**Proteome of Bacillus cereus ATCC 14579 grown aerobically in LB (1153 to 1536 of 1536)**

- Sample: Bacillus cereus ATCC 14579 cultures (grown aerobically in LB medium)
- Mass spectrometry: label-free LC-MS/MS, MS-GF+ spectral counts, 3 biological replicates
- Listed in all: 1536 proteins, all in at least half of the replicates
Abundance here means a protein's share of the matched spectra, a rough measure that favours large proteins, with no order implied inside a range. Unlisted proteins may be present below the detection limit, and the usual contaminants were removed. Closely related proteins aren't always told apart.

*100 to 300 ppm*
- BC_0371 (N-succinyl-L-Arg/Lys racemase)
- BC_2708 (Putative metal-dependent hydrolase BC_2708)
- hfq (RNA-binding protein Hfq)
- hisD (Histidinol dehydrogenase)
- NP_831084.1 (GntR family transcriptional regulator)
- NP_831219.1 (two-component response regulator yvqC)
- NP_831759.1 (hypothetical protein BC1990)
- NP_831824.1 (hypothetical protein BC2056)
- NP_833266.1 (vancomycin B-type resistance protein vanW)
- NP_833445.1 (DeoR family transcriptional regulator)
- NP_833592.1 (hypothetical protein BC3871)
- NP_834040.1 (HAD superfamily hydrolase)
- NP_834317.1 (CBS domain-containing cytosolic protein)
- NP_834874.1 (PTS system-lichenan oligosaccharide-specific subunit IIA)
- NP_834915.1 (hypothetical protein BC5252)
- rsmG (Ribosomal RNA small subunit methyltransferase G)
- WP_000358352.1 (DUF4264 domain-containing protein)
- WP_000676199.1 (hypothetical protein)
- WP_000765511.1 (diaminopimelate aminotransferase)
- yidC2 (Membrane protein insertase YidC 2)

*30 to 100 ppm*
- BC_0364 (Uncharacterized RNA methyltransferase BC_0364)
- BC_0508 (Nucleoside triphosphate/diphosphate phosphatase)
- BC_1520 (UPF0302 protein BC_1520)
- BC_1974 (Peptidoglycan-N-acetylglucosamine deacetylase BC_1974)
- BC_3525/BC_3282 (UPF0457 protein BC_3525)
- BC_3688 (UPF0291 protein BC_3688)
- BC_4369 (Uncharacterized methyltransferase BC_4369)
- BC_4381 (Putative pre-16S rRNA nuclease)
- cobB (NAD-dependent protein deacetylase)
- cshE (DEAD-box ATP-dependent RNA helicase CshE)
- cspC (Cold shock-like protein CspC)
- ddlA (D-alanine--D-alanine ligase A)
- glgC (Glucose-1-phosphate adenylyltransferase)
- glsA1 (Glutaminase 1)
- hisB (Imidazoleglycerol-phosphate dehydratase)
- hisC2 (Histidinol-phosphate aminotransferase 2)
- hisS-1 (Histidine--tRNA ligase 1)
- hisZ (ATP phosphoribosyltransferase regulatory subunit)
- hrcA (Heat-inducible transcription repressor HrcA)
- lipL (Octanoyl-[GcvH]:protein N-octanoyltransferase)
- lipM (Octanoyltransferase LipM)
- menE (2-succinylbenzoate--CoA ligase)
- miaA (tRNA dimethylallyltransferase)
- minC (Probable septum site-determining protein MinC)
- moaC (Cyclic pyranopterin monophosphate synthase)
- mutL (DNA mismatch repair protein MutL)
- mutM (Formamidopyrimidine-DNA glycosylase)
- NP_829898.1 (putative cytoplasmic protein (plasmid))
- NP_829941.1 (Sec-independent secretion protein tatD)
- NP_829959.1 (heat shock protein 15)
- NP_829972.1 (para-aminobenzoate/anthranilate synthase glutamine amidotransferase component II)
- NP_829981.1
- NP_830055.1 (hypothetical protein BC0187)
- NP_830061.1 (hypothetical protein BC0193)
- NP_830083.1 (oligopeptide-binding protein oppA)
- NP_830134.1 (PEMK-like protein)
- NP_830175.1 (somatin-like protein)
- NP_830200.1 (polysaccharide deacetylase)
- NP_830222.1 (ferrichrome-binding protein)
- NP_830265.1 (hydroxymethylpyrimidine-binding protein)
- NP_830336.1 (transcriptional regulator)
- NP_830339.1 (hypothetical protein BC0502)
- NP_830341.1 (A/G-specific adenine glycosylase)
- NP_830360.1 (7,8-dihydro-8-oxoguanine-triphosphatase)
- NP_830373.1 (collagenase)
- NP_830412.1 (cadmium efflux system accessory protein)
- NP_830440.1 (von Willebrand factor A)
- NP_830483.1 (phospholipase C)
- NP_830495.1 (sortase)
- NP_830519.1 (ferrous iron transport protein B)
- NP_830582.1 (hypothetical protein BC0792)
- NP_830591.1 (LytR family transcriptional regulator)
- NP_830597.1 (PTS system-diacetylchitobiose-specific subunit IIA)
- NP_830603.1 (enterotoxin / cell-wall binding protein)
- NP_830635.1 (acetyltransferase)
- NP_830637.1 (mercuric resistance operon regulatory protein)
- NP_830644.1 (modulator of drug activity B)
- NP_830652.1 (glutamate racemase)
- NP_830678.1 (hypothetical protein BC0892)
- NP_830699.1 (hypothetical protein BC0913)
- NP_830726.1 (type II restriction-modification system restriction subunit)
- NP_830788.1 (anti-sigma B factor antagonist)
- NP_830790.1 (RNA polymerase sigma factor SigB)
- NP_830794.1 (two component system histidine kinase)
- NP_830804.1 (hypothetical protein BC1018)
- NP_830810.1 (glyoxalase family protein)
- NP_830836.1 (ABC transporter ATP-binding protein ecsA)
- NP_830896.1 (cytotoxin K)
- NP_830902.1 (glyoxalase/bleomycin resistance protein/dioxygenase superfamily protein)
- NP_830965.1 (oligopeptide transport system permease oppB)
- NP_830983.1 (GTP pyrophosphokinase)
- NP_831044.1 (ATP/GTP-binding protein)
- NP_831060.1 (signal peptidase I)
- NP_831079.1 ((S)-2-hydroxy-acid oxidase chain D)
- NP_831082.1 (two-component response regulator)
- NP_831094.1 (3-hydroxybutyryl-CoA dehydratase)
- NP_831150.1 (protein dltD precursor)
- NP_831193.2 (histidinol-phosphatase)
- NP_831212.1 (proton/sodium-glutamate symport protein)
- NP_831246.1 (hypothetical protein BC1467)
- NP_831255.1 (protein resC)
- NP_831262.1 (ferredoxin)
- NP_831263.1 (hypothetical protein BC1484)
- NP_831268.1 (MerR family transcriptional regulator)
- NP_831302.1 (cytochrome b6)
- NP_831307.1 (hypothetical protein BC1528)
- NP_831346.1 (methionine aminopeptidase)
- NP_831389.1 (hypothetical protein BC1611)
- NP_831416.1 (flagellar capping protein)
- NP_831438.1 (flagellar motor switch protein)
- NP_831440.1 (flagellar motor switch protein)
- NP_831447.1 (metal-dependent hydrolase related to alanyl-tRNA synthetase)
- NP_831478.1 (GntR family transcriptional regulator)
- NP_831493.1 (hypothetical protein BC1718)
- NP_831530.1 (UDP-galactose-lipid carrier transferase)
- NP_831540.1 (hypothetical protein BC1765)
- NP_831546.1 (fibronectin-binding protein)
- NP_831549.1 (peptide methionine sulfoxide reductase)
- NP_831570.1 (hypothetical protein BC1797)
- NP_831572.1 (ribosomal-protein-alanine acetyltransferase)
- NP_831683.1 (phage protein)
- NP_831705.1 (hypothetical protein BC1935)
- NP_831762.1 (MutT/nudix family phosphohydrolase)
- NP_831765.1 (transcription state transcriptional regulator AbrB)
- NP_831766.1 (intracellular serine protease)
- NP_831777.1 (hypothetical protein BC2009)
- NP_831782.1 (luciferase-like monooxygenase)
- NP_831792.1 (O6-methylguanine-DNA methyltransferase)
- NP_831794.1 (oligopeptide-binding protein oppA)
- NP_831796.1 (short chain dehydrogenase)
- NP_831816.1 (protein secretion chaperonin CsaA)
- NP_831831.1 (alanine racemase)
- NP_831851.1 (hypothetical protein BC2083)
- NP_831864.1 (hypothetical protein BC2096)
- NP_831868.1 (methyltransferase)
- NP_831886.1 (respiratory nitrate reductase delta chain)
- NP_831887.1 (respiratory nitrate reductase gamma chain)
- NP_831901.1 (nitrite reductase)
- NP_831916.1 (metal-dependent phosphohydrolase)
- NP_831936.1 (proline iminopeptidase)
- NP_831948.1 (acetyltransferase)
- NP_831965.1 (DegV family protein)
- NP_831966.1 (outer membrane protein romA)
- NP_831970.1 (acetyltransferase)
- NP_831983.1 (RpiR family transcriptional regulator)
- NP_831990.1 (6-phosphogluconate dehydrogenase)
- NP_832009.1 (3-keto-6-acetamidohexanoate cleavage enzyme)
- NP_832013.1 (L-lysine aminomutase regulator)
- NP_832021.1 (serine/threonine protein kinase)
- NP_832044.1 (multimodular transpeptidase-transglycosylase PBP 1A)
- NP_832062.1 (hypothetical protein BC2299)
- NP_832077.1 (hypothetical protein BC2314)
- NP_832078.1 (DinB protein)
- NP_832084.1 (tRNA pseudouridine synthase A)
- NP_832085.1 (threonyl-tRNA synthetase)
- NP_832111.1 (ribosomal-protein-alanine acetyltransferase)
- NP_832118.1 (ribosomal-protein-alanine acetyltransferase)
- NP_832119.1 (cold shock protein)
- NP_832152.1 (hypothetical protein BC2390)
- NP_832238.1 (ABC transporter ATP-binding protein)
- NP_832244.1 (acetyl-CoA carboxylase biotin carboxyl carrier protein subunit)
- NP_832264.1 (hypothetical protein BC2505)
- NP_832273.1 (MerR family transcriptional regulator)
- NP_832321.1 (phage replication protein)
- NP_832388.1 (molybdopterin biosynthesis MoeB protein)
- NP_832422.1 (DEGV protein)
- NP_832434.1 (hypothetical protein BC2679)
- NP_832462.1 (ribosomal-protein-alanine acetyltransferase)
- NP_832477.1
- NP_832483.1 (2-haloalkanoic acid dehalogenase)
- NP_832492.1 (preprotein translocase subunit SecY)
- NP_832512.1 (TetR family transcriptional regulator)
- NP_832525.1 (RRF2 family protein)
- NP_832532.1 (hypothetical protein BC2780)
- NP_832538.1 (hypothetical protein BC2786)
- NP_832557.1 (acetyltransferase)
- NP_832565.1 (ATP-dependent DNA helicase recQ)
- NP_832593.1 (hypothetical protein BC2843)
- NP_832599.1 (mandelate racemase/muconate lactonizing family protein)
- NP_832609.1 (methyltransferase)
- NP_832624.1 (acetyltransferase)
- NP_832666.1 (hypothetical protein BC2918)
- NP_832682.1 (hypothetical protein BC2934)
- NP_832684.1 (acetyltransferase)
- NP_832692.1 (hypothetical protein BC2945)
- NP_832723.1 (pyrroline-5-carboxylate reductase)
- NP_832767.1 (hypothetical protein BC3021)
- NP_832774.1 (MutT/nudix family phosphohydrolase)
- NP_832779.1 (AraC family transcriptional regulator)
- NP_832793.1 (serine/threonine protein phosphatase)
- NP_832795.1 (hypothetical protein BC3049)
- NP_832811.1 (permease)
- NP_832815.1 (transcriptional regulator kipR)
- NP_832819.1 (hypothetical protein BC3073)
- NP_832866.1 (isochorismatase family protein)
- NP_832904.1 (TetR family transcriptional regulator)
- NP_832965.1 (ArsR family transcriptional regulator)
- NP_833011.1 (hypothetical protein BC3272)
- NP_833014.1 (hypothetical protein BC3275)
- NP_833039.1 (hypothetical protein BC3300)
- NP_833041.1 (pentapeptide repeat-containing protein)
- NP_833059.1 (MarR family transcriptional regulator)
- NP_833067.1 (ABC transporter permease)
- NP_833068.1 (ABC transporter ATP-binding protein)
- NP_833111.1 (6-phosphogluconate dehydrogenase)
- NP_833145.1 (D-threo-aldose 1-dehydrogenase)
- NP_833155.1 (NAD(P)H oxidoreductase YRKL)
- NP_833171.1 (hypothetical protein BC3437)
- NP_833187.1 (N-acyl homoserine lactone hydrolase)
- NP_833205.1 (hypothetical protein BC3471)
- NP_833234.1 (response regulator aspartate phosphatase)
- NP_833239.1 (ribosomal-protein-alanine acetyltransferase)
- NP_833255.1 (TetR family transcriptional regulator)
- NP_833264.1 (acetyltransferase)
- NP_833282.1 (acetyltransferase)
- NP_833303.1 (hypothetical protein BC3571)
- NP_833322.1 (ABC transporter permease)
- NP_833327.1 (oxidoreductase)
- NP_833370.1 (sensor protein atoS)
- NP_833371.1 (carboxylesterase)
- NP_833432.1 (LexA repressor)
- NP_833443.1 (PTS system-fructose-specific subunit IIABC)
- NP_833444.1 (1-phosphofructokinase)
- NP_833456.1 (COP associated protein)
- NP_833464.1 (exodeoxyribonuclease III)
- NP_833574.1 (ATP-dependent DNA helicase RecG)
- NP_833578.1 (thiamin pyrophosphokinase)
- NP_833579.1 (ribulose-phosphate 3-epimerase)
- NP_833620.1 (hypothetical protein BC3900)
- NP_833646.1 (serine protease)
- NP_833662.1 (cytochrome c oxidase polypeptide I)
- NP_833669.1 (hypothetical protein BC3950)
- NP_833687.1 (hypothetical protein BC3968)
- NP_833703.1 (hypothetical protein BC3984)
- NP_833706.1 (NRDH-redoxin)
- NP_833715.1 (hypothetical protein BC3996)
- NP_833748.1 (3-hydroxybutyrate dehydrogenase)
- NP_833777.1 (hypothetical protein BC4059)
- NP_833778.1 (RibT protein)
- NP_833780.1 (hypothetical protein BC4062)
- NP_833781.1 (HAD superfamily hydrolase)
- NP_833790.1 (sporulation sigma factor SigF)
- NP_833817.1 (hypothetical protein BC4099)
- NP_833818.1 (5'-nucleotidase)
- NP_833822.1 (ribose operon repressor)
- NP_833826.1 (hypothetical protein BC4108)
- NP_833838.1 (hypothetical protein BC4120)
- NP_833854.1 (hypothetical protein BC4139)
- NP_833859.1 (ribosomal-protein-alanine acetyltransferase)
- NP_833880.1 (sigma-54-dependent transcriptional activator)
- NP_833924.1 (rhodanese-related sulfurtransferase)
- NP_833965.1 (bifunctional homocysteine S-methyltransferase/5,10-methylenetetrahydrofolate reductase)
- NP_833978.1 (phosphoglucomutase)
- NP_833979.1 (phosphate transporter PhoU)
- NP_833987.1 (hypothetical protein BC4274)
- NP_833999.1 (hypothetical protein BC4287)
- NP_834002.1 (DNA primase)
- NP_834038.1 (methyltransferase)
- NP_834066.1 (glyoxalase family protein)
- NP_834090.1 (caffeoyl-CoA O-methyltransferase)
- NP_834096.1 (hypothetical protein BC4384)
- NP_834108.1 (molybdopterin biosynthesis MoeB protein)
- NP_834117.1 (bifunctional preprotein translocase subunit SecD/SecF)
- NP_834118.1 (hypothetical protein BC4406)
- NP_834137.1 (transcriptional regulator)
- NP_834139.1 (prephenate dehydratase)
- NP_834145.1 (two-component response regulator yvcP)
- NP_834151.1 (Rne/Rng family ribonuclease)
- NP_834165.1 (phage protein)
- NP_834166.1 (hypothetical protein BC4454)
- NP_834168.1 (type I restriction-modification system restriction subunit)
- NP_834169.1 (type I restriction-modification system restriction subunit)
- NP_834187.1 (osmotically inducible protein C)
- NP_834202.1 (phosphoesterase)
- NP_834209.1 (TetR family transcriptional regulator)
- NP_834217.1 (RRF2 family protein)
- NP_834219.1 (sodium export ATP-binding protein)
- NP_834222.1 (flagellar motor protein MotA)
- NP_834248.1 (methyltransferase)
- NP_834268.1 (23S rRNA methyltransferase)
- NP_834285.1 (primosomal protein DnaI)
- NP_834325.1 (hypothetical protein BC4619)
- NP_834330.2 (3-ketoacyl-ACP reductase)
- NP_834354.1 (cysteine desulfhydrase)
- NP_834368.1 (acetoin utilization protein AcuC)
- NP_834374.1 (virulence factor mviM)
- NP_834380.1 (bifunctional 3-deoxy-7-phosphoheptulonate synthase/chorismate mutase)
- NP_834381.1 (sex pheromone staph-cAM373 precursor)
- NP_834401.1 (metal-dependent hydrolase)
- NP_834408.1 (ribosomal small subunit pseudouridine synthase A)
- NP_834410.1 (NAD(FAD)-utilizing dehydrogenase)
- NP_834427.1 (thiamine/molybdopterin biosynthesis MoeB-like protein)
- NP_834444.1 (TrkA domain-containing protein)
- NP_834445.1 (DNA integration/recombination/invertion protein)
- NP_834447.1 (ABC transporter ATP-binding protein)
- NP_834458.1 (acetyltransferase/acyltransferase)
- NP_834464.1 (acetyltransferase)
- NP_834470.1 (hypothetical protein BC4766)
- NP_834519.1 (hypothetical protein BC4819)
- NP_834531.1 (ABC transporter ATP-binding protein)
- NP_834545.1 (L-seryl-tRNA(Sec) selenium transferase)
- NP_834546.1 (dihydroorotase)
- NP_834574.1 (hypothetical protein BC4901)
- NP_834579.1 (aspartate aminotransferase)
- NP_834596.1 (MutT/nudix family phosphohydrolase)
- NP_834599.1 (hypothetical protein BC4927)
- NP_834607.1 (HESB protein)
- NP_834614.1 (PhnA protein)
- NP_834621.1 (nucleotidyltransferase)
- NP_834634.1 (hypothetical protein BC4963)
- NP_834637.1 (hypothetical protein BC4966)
- NP_834643.1 (DNA-binding protein)
- NP_834651.1 (IscU protein)
- NP_834656.1 (ABC transporter substrate-binding protein)
- NP_834660.1 (thioredoxin)
- NP_834681.1 (transcriptional regulator)
- NP_834716.1 (lysine decarboxylase family protein)
- NP_834744.1 (short chain dehydrogenase)
- NP_834769.1 (perfringolysin O precursor)
- NP_834817.1 (phosphocarrier protein Chr)
- NP_834898.1 (nucleoside ABC transporter permease nupC)
- NP_834916.1 (ABC transporter permease)
- NP_834917.1 (ABC transporter ATP-binding protein)
- NP_834941.1 (capsular polysaccharide chain length regulator)
- NP_834974.1 (ATP synthase F0F1 subunit A)
- NP_834981.1 (protein tyrosine phosphatase)
- NP_834987.1 (SUA5 protein)
- NP_835012.1 (bacillolysin)
- NP_835024.1 (RNA polymerase sigma factor)
- NP_835026.1 (hypothetical protein BC5365)
- NP_835078.1 (two-component response regulator)
- NP_835085.1 (methyl-accepting chemotaxis protein)
- NP_835087.1 (acyl-CoA hydrolase)
- NP_835105.1 (nitric oxide synthase)
- NP_835114.1 (molybdenum cofactor biosynthesis protein)
- pcrB (Heptaprenylglyceryl phosphate synthase)
- plsY2 (Glycerol-3-phosphate acyltransferase 2)
- prmC (Release factor glutamine methyltransferase)
- prpE (Bis(5'-nucleosyl)-tetraphosphatase PrpE [asymmetrical])
- psd (Phosphatidylserine decarboxylase proenzyme)
- pyrB (Aspartate carbamoyltransferase catalytic subunit)
- rbgA (Ribosome biogenesis GTPase A)
- recF (DNA replication and repair protein RecF)
- recR (Recombination protein RecR)
- rnhC (Ribonuclease HIII)
- rpmB (Large ribosomal subunit protein bL28)
- rpmG1/rpmG2 (Large ribosomal subunit protein bL33A)
- rpmJ (Large ribosomal subunit protein bL36)
- rpsZ (Small ribosomal subunit protein uS14)
- rsgA (Small ribosomal subunit biogenesis GTPase RsgA)
- rsmA (Ribosomal RNA small subunit methyltransferase A)
- ruvB (Holliday junction branch migration complex subunit RuvB)
- scpB (Segregation and condensation protein B)
- sepF (Cell division protein SepF)
- speA (Arginine decarboxylase)
- spoIIAB (Anti-sigma F factor)
- spx1 (Global transcriptional regulator Spx 1)
- trmD (tRNA (guanine-N(1)-)-methyltransferase)
- uppS (Isoprenyl transferase)
- uvrB (UvrABC system protein B)
- WP_000049642.1 (tRNA (adenosine(37)-N6)-threonylcarbamoyltransferase complex ATPase subunit type 1 TsaE)
- WP_000122299.1 (cystathionine gamma-synthase)
- WP_000145144.1 (hypothetical protein)
- WP_000166303.1 (NETI motif-containing protein)
- WP_000235476.1 (hypothetical protein)
- WP_000368414.1 (6-carboxytetrahydropterin synthase QueD)
- WP_000414585.1 (tRNA (adenosine(37)-N6)-threonylcarbamoyltransferase complex transferase subunit TsaD)
- WP_000439131.1 (hypothetical protein)
- WP_000505543.1 (hypothetical protein)
- WP_000553118.1 (tRNA pseudouridine(38-40) synthase TruA)
- WP_000598049.1 (penicillin-binding protein)
- WP_000666948.1 (hypothetical protein)
- WP_000713493.1 (hypothetical protein)
- WP_000764601.1 (acetyltransferase)
- WP_000865740.1 (tRNA (adenosine(37)-N6)-threonylcarbamoyltransferase complex dimerization subunit type 1 TsaB)
- WP_000869730.1 (thioredoxin family protein)
- WP_000888025.1 (DNA translocase FtsK)
- WP_000977681.1 (hypothetical protein)
- WP_001062193.1 (DNA topoisomerase IV subunit B)
- WP_001190028.1 (oligoendopeptidase F)
- WP_002024606.1 (hypothetical protein)
- WP_002195195.1 (hypothetical protein)
- WP_011109796.1 (alpha-glucosidase)
- zapA (Cell division protein ZapA)